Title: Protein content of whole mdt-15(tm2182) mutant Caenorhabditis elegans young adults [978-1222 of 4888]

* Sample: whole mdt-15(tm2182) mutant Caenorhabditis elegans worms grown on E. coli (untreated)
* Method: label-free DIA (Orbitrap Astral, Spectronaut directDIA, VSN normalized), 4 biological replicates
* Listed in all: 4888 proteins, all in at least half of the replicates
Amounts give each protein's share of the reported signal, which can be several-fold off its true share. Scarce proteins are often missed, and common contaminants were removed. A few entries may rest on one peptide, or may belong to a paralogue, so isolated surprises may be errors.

rank,symbol,protein_id,description,abundance (%)
978,copg-1,Q22498,Probable coatomer subunit gamma,0.013
979,djr-1.1,P90994,Glutathione-independent glyoxalase DJR-1.1,0.013
980,T24H10.1,P52652,Putative transcription elongation factor S-II,0.013
981,mcm-2,Q9XXI9,DNA replication licensing factor MCM2,0.013
982,tag-273,A0A061AD47,LIM zinc-binding domain-containing protein,0.013
983,nova-1,A0A4V0ILI5,K Homology domain-containing protein,0.013
984,cest-25,Q9BL43,Carboxylesterase type B domain-containing protein,0.013
985,CELE_F17A9.4,O16214,NADH:flavin oxidoreductase/NADH oxidase N-terminal domain-containing protein,0.013
986,rpac-40,Q9UAY9,DNA-directed RNA polymerase RpoA/D/Rpb3-type domain-containing protein,0.013
987,C01B10.3,Q17543,Endonuclease/exonuclease/phosphatase family protein,0.013
988,rars-1,Q19825,"Probable arginine--tRNA ligase, cytoplasmic",0.013
989,cth-1,O45391,cystathionine gamma-lyase,0.013
990,sur-5,Q21166,Acetoacetyl-CoA synthetase,0.013
991,vha-19,Q9TYW1,V-type proton ATPase subunit S1,0.013
992,ngp-1,Q9XXN4,Nucleolar GTP-binding protein 2,0.013
993,fbxa-65,O45159,F-box domain-containing protein,0.013
994,rnp-7,Q09584,U1 small nuclear ribonucleoprotein 70 kDa,0.013
995,nmt-1,P46548,Probable glycylpeptide N-tetradecanoyltransferase,0.013
996,pqn-53,Q21793,Prion-like-(Q/N-rich)-domain-bearing protein,0.012
997,npp-7,P91457,RanBP2-type domain-containing protein,0.012
998,CELE_K02E2.7,G5EG60,Cilia- and flagella-associated protein 251-like,0.012
999,npp-20,Q9N4A7,Protein SEC13 homolog,0.012
1000,arx-6,P58798,Probable actin-related protein 2/3 complex subunit 4,0.012
1001,vps-4,Q9BL83,Vesicle-fusing ATPase,0.012
1002,gst-6,P91252,Probable glutathione S-transferase 6,0.012
1003,bckd-1b,Q93619,3-methyl-2-oxobutanoate dehydrogenase (2-methylpropanoyl-transferring),0.012
1004,CELE_Y10G11A.1,Q95ZJ9,5'-nucleotidase,0.012
1005,psmd-9,Q10920,Probable 26S proteasome non-ATPase regulatory subunit 9,0.012
1006,egl-4,O76360,cGMP-dependent protein kinase egl-4,0.012
1007,alh-13,P54889,Probable delta-1-pyrroline-5-carboxylate synthase,0.012
1008,cash-1,A0A486WY88,Striatin N-terminal domain-containing protein,0.012
1009,adah-1,H2KYI5,adenosine deaminase,0.012
1010,acs-5,Q9XWD1,Long-chain-fatty-acid--CoA ligase,0.012
1011,cysl-4,O16284,Cysteine synthase,0.012
1012,dnc-3,Q965K5,DyNactin Complex component,0.012
1013,cht-3,Q18143,Chitinase-like protein C25A8.4,0.012
1014,dao-5,Q9XVS4,Nucleolar protein dao-5,0.012
1015,CELE_Y54E5A.5,Q9XWK2,Polysaccharide biosynthesis domain-containing protein,0.012
1016,dlc-2,Q21557,"Probable dynein light chain 2, cytoplasmic",0.012
1017,cpr-5,P43509,Cathepsin B-like cysteine proteinase 5,0.012
1018,glrx-5,Q9XTU9,Glutaredoxin domain-containing protein,0.012
1019,C34C12.8,Q18421,"GrpE protein homolog, mitochondrial",0.012
1020,lonp-1,O44952,"Lon protease homolog, mitochondrial",0.012
1021,CELE_VF13D12L.3,G5EDW8,Malate dehydrogenase,0.012
1022,CELE_F53F4.11,Q20720,Ribosomal L1 domain-containing protein,0.012
1023,rab-5,P91857,small monomeric GTPase,0.012
1024,kin-3,P18334,Casein kinase II subunit alpha,0.012
1025,ile-1,G5EDE8,ERGIC-53-like protein,0.012
1026,qdpr-1,Q9XVJ3,Dihydropteridine reductase,0.012
1027,arp-1,Q9NA98,Actin,0.012
1028,gpx-5,Q93204,Glutathione peroxidase,0.012
1029,spdl-1,Q17695,Spindly-like protein spdl-1,0.012
1030,pat-4,Q9TZC4,Integrin-linked protein kinase homolog pat-4,0.012
1031,CELE_F39B2.3,O45496,Enoyl reductase (ER) domain-containing protein,0.012
1032,CELE_F35D11.4,Q20034,CYTH domain-containing protein,0.012
1033,tba-4,G5EDD4,Tubulin alpha chain,0.012
1034,comt-3,Q965W3,Catechol O-methyltransferase domain-containing protein 1,0.012
1035,rpa-1,Q19537,Probable replication factor A 73 kDa subunit,0.012
1036,pyk-2,Q23539,Pyruvate kinase,0.012
1037,map-2,H1UBK1,Methionine aminopeptidase 2,0.012
1038,col-101,O45105,Nematode cuticle collagen N-terminal domain-containing protein,0.012
1039,pugs-8,O18156,Cystatin domain-containing protein,0.012
1040,adr-1,Q9U3D6,A-to-I RNA editing regulator adr-1,0.012
1041,nspg-10,Q19591,Secreted protein,0.012
1042,dnj-13,Q20774,J domain-containing protein,0.012
1043,B0228.7,Q09438,S-methyl-5'-thioadenosine phosphorylase,0.012
1044,F44E2.8,P34438,Uncharacterized protein F44E2.8,0.012
1045,pfkb-1.1,Q9N590,6-phosphofructo-2-kinase domain-containing protein,0.012
1046,srpa-72,P91240,Signal recognition particle subunit SRP72,0.012
1047,eif-2beta,Q21230,Eukaryotic translation initiation factor 2 subunit 2,0.012
1048,npp-10,G5EEH9,Nuclear pore complex protein Nup98-Nup96,0.012
1049,gmap-1,G5ECE7,GM2 Activator Protein family member,0.012
1050,gad-3,Q960A1,Probable aldehyde oxidase gad-3,0.012
1051,tomm-70,Q02335,Mitochondrial import receptor subunit tomm-70,0.012
1052,ctsa-1.2,P52715,Serine carboxypeptidase ctsa-1.2,0.012
1053,prp-19,Q10051,Pre-mRNA-processing factor 19,0.012
1054,dhs-3,A5JYX5,Protein dhs-3,0.012
1055,arf-1,Q10943,ADP-ribosylation factor 1-like 2,0.012
1056,pfk-1.1,Q9TZL8,ATP-dependent 6-phosphofructokinase 1,0.012
1057,hsp-75,Q2L6Y6,Histidine kinase/HSP90-like ATPase domain-containing protein,0.012
1058,cif-1,Q94261,COP9/Signalosome and eIF3 complex-shared subunit 1,0.012
1059,mce-1,G5EEG4,Mitochondrial methylmalonyl-CoA epimerase,0.012
1060,F25G6.8,O16927,Signal recognition particle 14 kDa protein,0.012
1061,adh-1,Q17334,Alcohol dehydrogenase 1,0.012
1062,CELE_Y94H6A.10,Q75MI6,"Ulp1 protease family, C-terminal catalytic domain containing protein",0.012
1063,ncbp-2,Q93594,Nuclear cap-binding protein subunit 2,0.012
1064,rpl-28,Q21930,Large ribosomal subunit protein eL28,0.012
1065,cand-1,G5ED41,Cullin-associated NEDD8-dissociated protein 1,0.012
1066,ech-5,O45106,"Enoyl-CoA hydratase, mitochondrial",0.012
1067,C53H9.2,O01826,Large subunit GTPase 1 homolog,0.012
1068,bicd-1,V6CJ04,Protein bicaudal D homolog,0.012
1069,mtch-1,H2KYJ5,Mitochondrial carrier,0.012
1070,CELE_Y62H9A.5,Q9XWS6,Conserved secreted protein,0.012
1071,tost-1,Q18490,Protein tost-1,0.012
1072,ima-2,P91276,Importin subunit alpha-2,0.012
1073,Y37D8A.2,Q9XWV2,Putative phospholipase B-like 1,0.012
1074,dad-1,P52872,Dolichyl-diphosphooligosaccharide--protein glycosyltransferase subunit dad-1,0.011
1075,mtrr-1,Q17574,Methionine synthase reductase,0.011
1076,CELE_Y18D10A.11,Q9XW20,Dynein regulatory complex subunit 4,0.011
1077,C18H7.1,Q9GZF5,VWFA domain-containing protein,0.011
1078,nmy-2,G5EBY3,Myosin-11,0.011
1079,mlp-1,Q9GP96,LIM zinc-binding domain-containing protein,0.011
1080,mrpl-41,P90993,Large ribosomal subunit protein mL41,0.011
1081,B0205.13,Q336L1,NADH dehydrogenase [ubiquinone] 1 alpha subcomplex subunit 1,0.011
1082,idhg-1,Q20049,Isocitrate dehydrogenase,0.011
1083,lis-1,Q9NDC9,Lissencephaly-1 homolog,0.011
1084,wars-1,G5EDY2,tryptophan--tRNA ligase,0.011
1085,tcer-1,Q95PX7,WW domain-containing protein,0.011
1086,csc-1,O45952,Chromosome segregation and cytokinesis defective protein 1,0.011
1087,alh-2,Q9TXM0,Aldehyde dehydrogenase domain-containing protein,0.011
1088,ckb-2,P46559,Choline kinase B2,0.011
1089,nduf-2.2,Q22800,Complex I-49kD,0.011
1090,eif-3.K,Q9XUP3,Eukaryotic translation initiation factor 3 subunit K,0.011
1091,rab-6.2,Q22782,Ras-related protein rab-6.2,0.011
1092,ndub-11,O44509,"NADH dehydrogenase [ubiquinone] 1 beta subcomplex subunit 11, mitochondrial",0.011
1093,urm-1,B3CKG1,Ubiquitin-related modifier 1 homolog,0.011
1094,pfd-5,Q21993,Probable prefoldin subunit 5,0.011
1095,hsr-9,Q7JKP6,Protein hsr-9,0.011
1096,rsp-4,Q09511,"Probable splicing factor, arginine/serine-rich 4",0.011
1097,ndub-7,P90789,NADH dehydrogenase [ubiquinone] 1 beta subcomplex subunit 7,0.011
1098,rhi-1,Q20496,Probable rho GDP-dissociation inhibitor,0.011
1099,fkb-1,Q20107,peptidylprolyl isomerase,0.011
1100,CELE_F21E9.2,O16585,CX domain-containing protein,0.011
1101,dig-1,Q09165,Mesocentin,0.011
1102,ppm-1.A,Q19775,Protein phosphatase ppm-1.A,0.011
1103,lam-1,O44565,Laminin subunit beta-1,0.011
1104,fars-1,Q9GYS8,phenylalanine--tRNA ligase,0.011
1105,npp-16,Q7K6X4,Nuclear pore complex protein npp-16,0.011
1106,myo-5,Q21000,MYOsin heavy chain structural genes,0.011
1107,hpo-34,K8FDY0,ZM domain-containing protein,0.011
1108,rde-12,P90897,DEAD-box ATP-dependent RNA helicase rde-12,0.011
1109,C49H3.3,Q9GYQ6,UPF0642 protein YBL028C,0.011
1110,Y54E10A.10,Q9N3F0,Ribosome production factor 2 homolog,0.011
1111,CELE_T12D8.5,O45783,Secreted protein,0.011
1112,acs-19,Q18496,Acetyl-coenzyme A synthetase,0.011
1113,dli-1,G5ED34,Dynein light intermediate chain,0.011
1114,ubxn-2,Q9N2W5,UBX domain-containing protein 2,0.011
1115,rpl-36A,P48166,Large ribosomal subunit protein eL42,0.011
1116,pgam-5,Q09422,"Serine/threonine-protein phosphatase Pgam5, mitochondrial",0.011
1117,eif-1.a,Q9TXU7,Eukaryotic translation initiation factor 4C,0.011
1118,CELE_F54F7.3,Q20790,DUF19 domain-containing protein,0.011
1119,ndub-3,Q18095,NADH dehydrogenase [ubiquinone] 1 beta subcomplex subunit 3,0.011
1120,aagr-2,Q21750,P-type domain-containing protein,0.011
1121,clec-80,Q95XX5,C-type lectin domain-containing protein,0.011
1122,ZK1073.1,O02485,Uncharacterized protein ZK1073.1,0.011
1123,gst-20,G5EC71,Glutathione S-transferase,0.011
1124,drp-1,Q8WQC9,Dynamin-1-like protein drp-1,0.011
1125,hrpu-2,G4SPY0,RRM domain-containing protein,0.011
1126,CELE_F44E5.4,G5ECU5,Heat shock protein 70,0.011
1127,CELE_Y53H1B.2,G5EDV7,Slit-like 3 protein,0.011
1128,C08E8.4,G5EFJ3,NADAR domain-containing protein,0.011
1129,sodh-2,O45687,Alcohol dehydrogenase 2,0.011
1130,tmed-4,Q9U1Z4,Transmembrane emp24 domain-containing protein eca,0.011
1131,CELE_M57.2,Q9TYY0,Geranylgeranyl transferase type-2 subunit alpha,0.011
1132,arrd-25,Q17624,Arrestin C-terminal-like domain-containing protein,0.011
1133,F07F6.4,Q09531,Uncharacterized protein F07F6.4,0.011
1134,tag-225,Q21265,Putative metalloproteinase inhibitor tag-225,0.011
1135,ucr-11,Q8MXI1,Cytochrome b-c1 complex subunit 10,0.011
1136,cytb-5.2,O01816,Cytochrome b5 heme-binding domain-containing protein,0.011
1137,txdc-12.1,Q9NA78,Thioredoxin domain-containing protein,0.011
1138,cdap-2,Q6A573,SH3 domain-containing protein,0.011
1139,nucl-1,O45181,Nucleolin homolog 1,0.011
1140,CELE_T01D3.6,G5EDT4,IgGFc-binding protein-like,0.011
1141,CELE_F39H2.3,G5EE11,Aminomethyltransferase folate-binding domain-containing protein,0.011
1142,ima-3,Q19969,Importin subunit alpha-3,0.011
1143,cyn-6,P52014,Peptidyl-prolyl cis-trans isomerase 6,0.011
1144,gss-1,Q21549,Glutathione synthetase,0.01
1145,dyrb-1,Q22752,Dynein light chain roadblock,0.01
1146,mrrf-1,P91478,"Ribosome-recycling factor, mitochondrial",0.01
1147,CELE_T04A8.7,Q22137,"1,4-alpha-glucan branching enzyme",0.01
1148,gcn-1,B3CJ34,TOG domain-containing protein,0.01
1149,acin-1,P91156,SAP domain-containing protein,0.01
1150,txdc-17,Q9BL27,Thioredoxin domain-containing protein 17,0.01
1151,CELE_Y56A3A.7,A7DTF5,Homeobox protein cut-like,0.01
1152,CELE_ZK1320.9,Q09657,Acetyl-CoA hydrolase,0.01
1153,clec-87,Q9XVS3,C-type lectin domain-containing protein 87,0.01
1154,aak-1,P45894,5'-AMP-activated protein kinase catalytic subunit alpha-1,0.01
1155,uaf-1,P90978,Splicing factor U2AF 65 kDa subunit,0.01
1156,cuc-1,G5EE41,Copper transport protein ATOX1,0.01
1157,acdh-1,H2KZG6,"Short/branched chain specific acyl-CoA dehydrogenase, mitochondrial",0.01
1158,paic-1,Q10457,Probable multifunctional protein ADE2,0.01
1159,agxt-1,Q94055,Alanine--glyoxylate aminotransferase,0.01
1160,hrpf-1,Q9BIB7,RRM domain-containing protein,0.01
1161,ifd-1,Q86DC6,Intermediate filament protein ifd-1,0.01
1162,CELE_F57G4.10,D9N149,DUF38 domain-containing protein,0.01
1163,fem-2,P49594,Protein phosphatase fem-2,0.01
1164,CELE_F35G12.12,Q20058,26S proteasome non-ATPase regulatory subunit 5,0.01
1165,rps-29,P90983,Small ribosomal subunit protein uS14,0.01
1166,C49C8.5,Q18705,Fibrinogen C-terminal domain-containing protein,0.01
1167,aagr-4,O17352,Glycoside hydrolase family 31 N-terminal domain-containing protein,0.01
1168,lsm-4,Q19952,Probable U6 snRNA-associated Sm-like protein LSm4,0.01
1169,F40F8.1,Q20230,UMP-CMP kinase 2,0.01
1170,srrt-1,Q966L5,Serrate RNA effector molecule homolog,0.01
1171,cyc-1,Q18853,Cytochrome c domain-containing protein,0.01
1172,znf-706,G5EDA6,Nx,0.01
1173,CELE_F28B4.3,Q19853,C-type LECtin,0.01
1174,spds-1,B4E3X6,PABS domain-containing protein,0.01
1175,ech-4,Q09603,ACB domain-containing protein,0.01
1176,dnj-7,P91189,J domain-containing protein,0.01
1177,kin-19,P42168,Casein kinase I isoform alpha,0.01
1178,fnta-1,O44501,Protein farnesyltransferase/geranylgeranyltransferase type-1 subunit alpha,0.01
1179,tsfm-1,Q20819,"Elongation factor Ts, mitochondrial",0.01
1180,ccg-1,Q9NA39,Conserved Cysteine/Glycine domain protein,0.01
1181,edc-4,A0A8S4QCB9,FHA domain-containing protein,0.0099
1182,lam-2,Q18823,Laminin-like protein lam-2,0.0099
1183,CELE_D2030.2,P90788,"ATP-dependent Clp protease ATP-binding subunit clpX-like, mitochondrial",0.0099
1184,spat-2,A0A1I6CM95,Protein lilliputian,0.0099
1185,cdkr-3,Q9U2Y2,CDK5RAP3 protein homolog,0.0099
1186,dhs-13,O16619,"DeHydrogenases, Short chain",0.0098
1187,nsf-1,Q94392,Vesicle-fusing ATPase,0.0098
1188,mcm-4,Q95XQ8,DNA replication licensing factor mcm-4,0.0098
1189,C11D2.7,Q8MXH7,PUA domain-containing protein,0.0098
1190,lmd-3,H2L003,Oxidation resistance protein 1,0.0098
1191,ltah-1.1,G5EFT4,Aminopeptidase ltah-1.1,0.0098
1192,rpn-13,Q09289,Proteasomal ubiquitin receptor ADRM1 homolog,0.0098
1193,twf-2,Q20173,ADF-H domain-containing protein,0.0098
1194,erp-44.2,Q17688,Endoplasmic reticulum resident protein 44.2,0.0097
1195,uggt-1,Q9GPA0,UDP-Glucose Glycoprotein glucosylTransferase,0.0097
1196,swsn-1,H8ESF3,SWI/SNF complex subunit SMARCC2,0.0097
1197,sma-1,G5EFW3,Spectrin beta chain,0.0097
1198,CELE_T03F1.11,P91423,EF-hand domain-containing protein,0.0097
1199,idhg-2,Q95YD8,Isocitrate dehydrogenase,0.0097
1200,nid-1,Q93791,Nidogen,0.0097
1201,dhs-25,Q19246,Estradiol 17-beta-dehydrogenase 8,0.0097
1202,CELE_F58B4.5,Q20974,CHK kinase-like domain-containing protein,0.0097
1203,manf-1,Q9N3B0,Mesencephalic astrocyte-derived neurotrophic factor homolog,0.0096
1204,CELE_F30H5.3,Q09983,BPTI/Kunitz inhibitor domain-containing protein,0.0096
1205,irg-8,H2L0Q1,CUB_2 domain-containing protein,0.0096
1206,CELE_K09E2.3,Q21392,DUF1513 domain-containing protein,0.0096
1207,CELE_ZC373.2,Q23258,Secreted protein,0.0096
1208,CELE_F48C1.6,O01572,OCIA domain-containing protein,0.0096
1209,misc-1,P90992,Mitochondrial 2-oxoglutarate/malate carrier protein,0.0096
1210,CELE_Y47D3B.4,Q9XX05,Glycosyltransferase family 92 protein,0.0096
1211,eif-3.L,Q95QW0,Eukaryotic translation initiation factor 3 subunit L,0.0096
1212,CELE_R04B5.5,Q21702,Sorbitol dehydrogenase,0.0095
1213,F53E10.6,P91318,RRP15-like protein,0.0095
1214,T28D9.1,Q10020,Uncharacterized protein T28D9.1,0.0095
1215,xdh-1,O17892,xanthine dehydrogenase,0.0095
1216,cpr-1,P25807,Gut-specific cysteine proteinase,0.0095
1217,CELE_Y47G6A.21,Q9BL81,"DeHydrogenases, Short chain",0.0095
1218,dhs-6,Q09979,Hydroxysteroid dehydrogenase-like protein 2,0.0094
1219,letm-1,Q9XVM0,Mitochondrial proton/calcium exchanger protein,0.0094
1220,nlp-26,Q9XWN4,Neuropeptide-Like Protein,0.0094
1221,lpd-7,Q95Y89,Pescadillo homolog,0.0094
1222,CELE_T28D6.6,G5EGL2,GTP-binding protein 128up,0.0094